## glutamine--fructose-6-phosphate transaminase (isomerizing) (gfa1), Neurospora crassa

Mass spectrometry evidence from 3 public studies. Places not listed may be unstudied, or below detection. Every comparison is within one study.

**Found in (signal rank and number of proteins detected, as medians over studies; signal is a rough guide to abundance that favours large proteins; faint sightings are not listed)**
* mycelium — no. 57 of 3600 (1 study)
* conidia — no. 67 of 3600 (1 study)
* cultured cells — no. 210 of 3200 (2 studies, 190 to 230)